Title: Protein abundance in the human OCI-M1 acute myeloid leukemia cell line [1-258 of 9559]

OCI-M1 is a human acute myeloid leukemia cell line with erythroid features, grown in suspension in IMDM with fetal bovine serum. Before lysis the cells were starved for 2 hours in medium containing only a trace of bovine serum albumin, and whole-cell lysates were analysed by label-free proteomics.

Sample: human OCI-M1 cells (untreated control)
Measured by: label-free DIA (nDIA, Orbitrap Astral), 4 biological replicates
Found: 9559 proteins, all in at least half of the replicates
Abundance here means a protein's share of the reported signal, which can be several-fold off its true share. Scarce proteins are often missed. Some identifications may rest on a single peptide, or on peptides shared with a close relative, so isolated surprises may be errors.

H4C1 (Histone H4) [3.1%]
ACTB (Actin, cytoplasmic 1) [2%]
EEF1A1 (Elongation factor 1-alpha 1) [1.1%]
H2BC21 (Histone H2B type 2-E) [1%]
H2AC4/H2AC25 (Histone H2A type 1-B/E) [0.98%]
TUBA1B (Tubulin alpha-1B chain) [0.94%]
H2BC12L (Histone H2B type F-S) [0.86%]
TUBB (Tubulin beta chain) [0.79%]
GAPDH (Glyceraldehyde-3-phosphate dehydrogenase) [0.76%]
TUBB4B (Tubulin beta-4B chain) [0.56%]
PPIA (Peptidyl-prolyl cis-trans isomerase A) [0.5%]
H1-3 (Histone H1.3) [0.49%]
H2AZ1/H2AZ2 (Histone H2A.Z) [0.44%]
HSP90AB1 (Heat shock protein HSP 90-beta) [0.42%]
RPS27A (Ubiquitin-ribosomal protein eS31 fusion protein) [0.42%]
ENO1 (Alpha-enolase) [0.42%]
PKM (Pyruvate kinase PKM) [0.39%]
H1-5 (Histone H1.5) [0.34%]
TRAP1 (Heat shock protein 75 kDa, mitochondrial) [0.33%]
HSPA1A/HSPA1B (Heat shock 70 kDa protein 1A) [0.33%]
LDHA (L-lactate dehydrogenase A chain) [0.31%]
ALDOA (Fructose-bisphosphate aldolase A) [0.3%]
HNRNPA2B1 (Heterogeneous nuclear ribonucleoproteins A2/B1) [0.29%]
YWHAB (14-3-3 protein beta/alpha) [0.28%]
HSPA8 (Heat shock cognate 71 kDa protein) [0.27%]
EIF5A (Eukaryotic translation initiation factor 5A-1) [0.26%]
HNRNPC (Heterogeneous nuclear ribonucleoproteins C1/C2) [0.25%]
LDHB (L-lactate dehydrogenase B chain) [0.25%]
HSPD1 (60 kDa heat shock protein, mitochondrial) [0.25%]
RPLP0 (Large ribosomal subunit protein uL10) [0.24%]
HSP90AA1 (Heat shock protein HSP 90-alpha) [0.24%]
NCL (Nucleolin) [0.23%]
VIM (Vimentin) [0.23%]
PRDX1 (Peroxiredoxin-1) [0.22%]
H3C1 (Histone H3.1) [0.22%]
YWHAZ (14-3-3 protein zeta/delta) [0.22%]
RPS7 (Small ribosomal subunit protein eS7) [0.21%]
MIF (Macrophage migration inhibitory factor) [0.21%]
PTMA (Prothymosin alpha) [0.21%]
HNRNPA1 (Heterogeneous nuclear ribonucleoprotein A1) [0.21%]
HSPE1 (10 kDa heat shock protein, mitochondrial) [0.2%]
NPM1 (Nucleophosmin) [0.2%]
ACTG1 (Actin, cytoplasmic 2) [0.2%]
RPS25 (Small ribosomal subunit protein eS25) [0.2%]
RPL7 (Large ribosomal subunit protein uL30) [0.2%]
RAN (GTP-binding nuclear protein Ran) [0.19%]
RPS8 (Small ribosomal subunit protein eS8) [0.19%]
TPI1 (Triosephosphate isomerase) [0.19%]
EIF4A2 (Eukaryotic initiation factor 4A-II) [0.18%]
NME2 (Nucleoside diphosphate kinase B) [0.18%]
PRDX6 (Peroxiredoxin-6) [0.18%]
RPS3 (Small ribosomal subunit protein uS3) [0.17%]
RPL27A (Large ribosomal subunit protein uL15) [0.17%]
SLC25A5 (ADP/ATP translocase 2) [0.17%]
MDH2 (Malate dehydrogenase, mitochondrial) [0.17%]
HNRNPCL3/HNRNPCL4 (Heterogeneous nuclear ribonucleoprotein C-like 3) [0.17%]
ATP5F1A (ATP synthase F(1) complex subunit alpha, mitochondrial) [0.16%]
PGK1 (Phosphoglycerate kinase 1) [0.16%]
RPL18 (Large ribosomal subunit protein eL18) [0.16%]
HSPA5 (Endoplasmic reticulum chaperone BiP) [0.16%]
LCP1 (Plastin-2) [0.16%]
RACK1 (Small ribosomal subunit protein RACK1) [0.16%]
ALDOC (Fructose-bisphosphate aldolase C) [0.15%]
RPL4 (Large ribosomal subunit protein uL4) [0.15%]
HNRNPK (Heterogeneous nuclear ribonucleoprotein K) [0.15%]
CRMP1 (Dihydropyrimidinase-related protein 1) [0.15%]
HSPA9 (Stress-70 protein, mitochondrial) [0.15%]
CFL1 (Cofilin-1) [0.15%]
DDX39A (ATP-dependent RNA helicase DDX39A) [0.15%]
EEF2 (Elongation factor 2) [0.15%]
TUBB2A (Tubulin beta-2A chain) [0.14%]
HNRNPU (Heterogeneous nuclear ribonucleoprotein U) [0.14%]
PFN1 (Profilin-1) [0.14%]
RPL12 (Large ribosomal subunit protein uL11) [0.14%]
RPS13 (Small ribosomal subunit protein uS15) [0.14%]
RPSA (Small ribosomal subunit protein uS2) [0.14%]
EEF1G (Elongation factor 1-gamma) [0.14%]
RPL7A (Large ribosomal subunit protein eL8) [0.14%]
RPS14 (Small ribosomal subunit protein uS11) [0.14%]
VDAC2 (Non-selective voltage-gated ion channel VDAC2) [0.13%]
VDAC1 (Non-selective voltage-gated ion channel VDAC1) [0.13%]
PRDX3 (Thioredoxin-dependent peroxide reductase, mitochondrial) [0.13%]
PHB1 (Prohibitin 1) [0.13%]
CS (Citrate synthase, mitochondrial) [0.13%]
ANXA2 (Annexin A2) [0.13%]
RPS16 (Small ribosomal subunit protein uS9) [0.13%]
STMN1 (Stathmin) [0.13%]
EIF4A1 (Eukaryotic initiation factor 4A-I) [0.13%]
HNRNPD (Heterogeneous nuclear ribonucleoprotein D0) [0.13%]
PGAM1 (Phosphoglycerate mutase 1) [0.13%]
SETSIP (Protein SETSIP) [0.12%]
H1-4 (Histone H1.4) [0.12%]
CLIC1 (Chloride intracellular channel protein 1) [0.12%]
AK3 (GTP:AMP phosphotransferase AK3, mitochondrial) [0.12%]
ATP5F1B (ATP synthase F(1) complex subunit beta, mitochondrial) [0.12%]
RPL14 (Large ribosomal subunit protein eL14) [0.12%]
GSTP1 (Glutathione S-transferase P) [0.12%]
RPS19 (Small ribosomal subunit protein eS19) [0.12%]
CLTC (Clathrin heavy chain 1) [0.12%]
RDX (Radixin) [0.12%]
PPIAL4H (Peptidyl-prolyl cis-trans isomerase A-like 4H) [0.12%]
RPL6 (Large ribosomal subunit protein eL6) [0.12%]
RPS9 (Small ribosomal subunit protein uS4) [0.12%]
HSP90B1 (Endoplasmin) [0.12%]
DDOST (Dolichyl-diphosphooligosaccharide--protein glycosyltransferase 48 kDa subunit) [0.11%]
PDIA3 (Protein disulfide-isomerase A3) [0.11%]
PGD (6-phosphogluconate dehydrogenase, decarboxylating) [0.11%]
TALDO1 (Transaldolase) [0.11%]
PABPC1 (Polyadenylate-binding protein 1) [0.11%]
TXN (Thioredoxin) [0.11%]
RPS12 (Small ribosomal subunit protein eS12) [0.11%]
TCEA2 (Transcription elongation factor A protein 2) [0.11%]
PPA1 (Inorganic pyrophosphatase) [0.11%]
RPS4X (Small ribosomal subunit protein eS4, X isoform) [0.11%]
RPL36AL (Ribosomal protein eL42-like) [0.11%]
RPS2 (Small ribosomal subunit protein uS5) [0.11%]
CCT2 (T-complex protein 1 subunit beta) [0.11%]
ILF2 (Interleukin enhancer-binding factor 2) [0.11%]
ACTN1 (Alpha-actinin-1) [0.11%]
TPM3 (Tropomyosin alpha-3 chain) [0.11%]
RPL10A (Large ribosomal subunit protein uL1) [0.11%]
CLTCL1 (Clathrin heavy chain 2) [0.11%]
VDAC3 (Non-selective voltage-gated ion channel VDAC3) [0.11%]
SGSM2 (Small G protein signaling modulator 2) [0.1%]
RPL35A (Large ribosomal subunit protein eL33) [0.1%]
ST13 (Hsc70-interacting protein) [0.1%]
RPL21 (Large ribosomal subunit protein eL21) [0.1%]
SSB (Lupus La protein) [0.1%]
SLC25A6 (ADP/ATP translocase 3) [0.1%]
TAGLN2 (Transgelin-2) [0.1%]
CANX (Calnexin) [0.1%]
PHB2 (Prohibitin-2) [0.1%]
PRDX5 (Peroxiredoxin-5, mitochondrial) [0.1%]
ENO3 (Beta-enolase) [0.1%]
ARPC4 (Actin-related protein 2/3 complex subunit 4) [0.1%]
ANXA2P2 (Putative annexin A2-like protein) [0.1%]
RPLP2 (Large ribosomal subunit protein P2) [0.1%]
RPL31 (Large ribosomal subunit protein eL31) [0.099%]
RPL17 (Large ribosomal subunit protein uL22) [0.099%]
VCP (Transitional endoplasmic reticulum ATPase) [0.099%]
HNRNPDL (Heterogeneous nuclear ribonucleoprotein D-like) [0.099%]
ARF3 (ADP-ribosylation factor 3) [0.097%]
PRG2 (Bone marrow proteoglycan) [0.096%]
HMGB1 (High mobility group protein B1) [0.096%]
RAB7A (Ras-related protein Rab-7a) [0.096%]
PEBP1 (Phosphatidylethanolamine-binding protein 1) [0.095%]
DDX5 (Probable ATP-dependent RNA helicase DDX5) [0.095%]
EEF1D (Elongation factor 1-delta) [0.095%]
RPS18 (Small ribosomal subunit protein uS13) [0.094%]
HNRNPM (Heterogeneous nuclear ribonucleoprotein M) [0.094%]
CCT4 (T-complex protein 1 subunit delta) [0.093%]
CCT8 (T-complex protein 1 subunit theta) [0.092%]
DHX9 (ATP-dependent RNA helicase A) [0.092%]
RPL13 (Large ribosomal subunit protein eL13) [0.092%]
PKLR (Pyruvate kinase PKLR) [0.091%]
SNRPD3 (Small nuclear ribonucleoprotein Sm D3) [0.091%]
RPS6 (Small ribosomal subunit protein eS6) [0.091%]
RPL26 (Large ribosomal subunit protein uL24) [0.09%]
TUBA3C/TUBA3D (Tubulin alpha-3C chain) [0.09%]
SOD1 (Superoxide dismutase [Cu-Zn]) [0.09%]
RPL11 (Large ribosomal subunit protein uL5) [0.09%]
AHCY (Adenosylhomocysteinase) [0.088%]
LRRC59 (Leucine-rich repeat-containing protein 59) [0.088%]
CAPZA1 (F-actin-capping protein subunit alpha-1) [0.087%]
MYH9 (Myosin-9) [0.086%]
PAICS (Bifunctional phosphoribosylaminoimidazole carboxylase/phosphoribosylaminoimidazole succinocarboxamide synthetase) [0.086%]
PCBP2 (Poly(rC)-binding protein 2) [0.086%]
RPL27 (Large ribosomal subunit protein eL27) [0.086%]
CCT6A (T-complex protein 1 subunit zeta) [0.086%]
RPL24 (Large ribosomal subunit protein eL24) [0.085%]
MYH10 (Myosin-10) [0.085%]
RPS20 (Small ribosomal subunit protein uS10) [0.083%]
ESD (S-formylglutathione hydrolase) [0.083%]
NME1 (Nucleoside diphosphate kinase A) [0.082%]
PSMA8 (Proteasome subunit alpha-type 8) [0.082%]
PA2G4 (Proliferation-associated protein 2G4) [0.082%]
XRCC5 (X-ray repair cross-complementing protein 5) [0.081%]
ANXA1 (Annexin A1) [0.081%]
TUFM (Elongation factor Tu, mitochondrial) [0.08%]
HMGCS2 (Hydroxymethylglutaryl-CoA synthase, mitochondrial) [0.08%]
PTBP1 (Polypyrimidine tract-binding protein 1) [0.08%]
GDI2 (Rab GDP dissociation inhibitor beta) [0.08%]
RPL38 (Large ribosomal subunit protein eL38) [0.08%]
YBX1 (Y-box-binding protein 1) [0.08%]
HNRNPA3 (Heterogeneous nuclear ribonucleoprotein A3) [0.079%]
SYNCRIP (Heterogeneous nuclear ribonucleoprotein Q) [0.079%]
PSME1 (Proteasome activator complex subunit 1) [0.078%]
STIP1 (Stress-induced-phosphoprotein 1) [0.078%]
RPL19 (Large ribosomal subunit protein eL19) [0.078%]
PCBP1 (Poly(rC)-binding protein 1) [0.078%]
RNH1 (Ribonuclease inhibitor) [0.078%]
COX4I1 (Cytochrome c oxidase subunit 4 isoform 1, mitochondrial) [0.077%]
RPL9 (Large ribosomal subunit protein uL6) [0.077%]
LGALS1 (Galectin-1) [0.077%]
RPS23 (Small ribosomal subunit protein uS12) [0.076%]
HMGB3 (High mobility group protein B3) [0.076%]
H2AC21 (Histone H2A type 2-B) [0.075%]
ERH (Enhancer of rudimentary homolog) [0.075%]
PRMT1 (Protein arginine N-methyltransferase 1) [0.075%]
ELAVL4 (ELAV-like protein 4) [0.075%]
GANAB (Neutral alpha-glucosidase AB) [0.075%]
MYH14 (Myosin-14) [0.074%]
RPS3A (Small ribosomal subunit protein eS1) [0.074%]
HMGB2 (High mobility group protein B2) [0.074%]
RPL22 (Large ribosomal subunit protein eL22) [0.074%]
TCP1 (T-complex protein 1 subunit alpha) [0.074%]
P4HB (Protein disulfide-isomerase) [0.074%]
XRCC6 (X-ray repair cross-complementing protein 6) [0.073%]
PDIA6 (Protein disulfide-isomerase A6) [0.073%]
MTHFD1 (C-1-tetrahydrofolate synthase, cytoplasmic) [0.073%]
BANF1 (Barrier-to-autointegration factor) [0.073%]
SERPINH1 (Serpin H1) [0.073%]
IMPDH2 (Inosine-5'-monophosphate dehydrogenase 2) [0.072%]
RPL23A (Large ribosomal subunit protein uL23) [0.072%]
EEF1B2 (Elongation factor 1-beta) [0.072%]
EIF6 (Eukaryotic translation initiation factor 6) [0.072%]
PRKCSH (Glucosidase 2 subunit beta) [0.072%]
S100A11 (Protein S100-A11) [0.072%]
HNRNPL (Heterogeneous nuclear ribonucleoprotein L) [0.072%]
PPIB (Peptidyl-prolyl cis-trans isomerase B) [0.072%]
CCT3 (T-complex protein 1 subunit gamma) [0.071%]
CALR (Calreticulin) [0.071%]
C1QBP (Complement component 1 Q subcomponent-binding protein, mitochondrial) [0.071%]
TPM4 (Tropomyosin alpha-4 chain) [0.071%]
GSTO1 (Glutathione S-transferase omega-1) [0.071%]
APRT (Adenine phosphoribosyltransferase) [0.071%]
HMGN1 (Non-histone chromosomal protein HMG-14) [0.071%]
CAPZB (F-actin-capping protein subunit beta) [0.07%]
SFPQ (Splicing factor, proline- and glutamine-rich) [0.069%]
SRM (Spermidine synthase) [0.069%]
HSP90AB3P (Putative heat shock protein HSP 90-beta-3) [0.069%, found in 3 of 4]
TKT (Transketolase) [0.069%]
RUVBL1 (RuvB-like 1) [0.068%]
YWHAE (14-3-3 protein epsilon) [0.068%]
EFTUD2 (116 kDa U5 small nuclear ribonucleoprotein component) [0.068%]
HSPA4 (Heat shock 70 kDa protein 4) [0.068%]
ATP5PD (ATP synthase peripheral stalk subunit d, mitochondrial) [0.068%]
SRSF1 (Serine/arginine-rich splicing factor 1) [0.067%]
TXNDC5 (Thioredoxin domain-containing protein 5) [0.067%]
ACTN4 (Alpha-actinin-4) [0.067%]
RPL8 (Large ribosomal subunit protein uL2) [0.067%]
APEX1 (DNA repair nuclease/redox regulator APEX1) [0.067%]
CSE1L (Exportin-2) [0.066%]
GPI (Glucose-6-phosphate isomerase) [0.066%]
SRSF4 (Serine/arginine-rich splicing factor 4) [0.066%]
RPL23 (Large ribosomal subunit protein uL14) [0.065%]
PABPN1 (Polyadenylate-binding protein 2) [0.065%]
TAF15 (TATA-binding protein-associated factor 2N) [0.065%]
RPL35 (Large ribosomal subunit protein uL29) [0.064%]
DENND2A (DENN domain-containing protein 2A) [0.064%]
MYL6B (Myosin light chain 6B) [0.063%]
RAB1B (Ras-related protein Rab-1B) [0.063%]
YWHAQ (14-3-3 protein theta) [0.063%]
TFRC (Transferrin receptor protein 1) [0.063%]
TUBB2B (Tubulin beta-2B chain) [0.063%]
PRKDC (DNA-dependent protein kinase catalytic subunit) [0.063%]
TXNDC17 (Thioredoxin domain-containing protein 17) [0.063%]
SNRPD2 (Small nuclear ribonucleoprotein Sm D2) [0.062%]

The top of the list consists of histones, actin, tubulins, translation factors, glycolytic enzymes and chaperones such as HSP90 and HSP70, the usual most abundant proteins of a proliferating cell. Nuclear proteins such as nucleophosmin, nucleolin, prothymosin alpha and hnRNPs also rank highly, in keeping with a rapidly dividing leukemic line.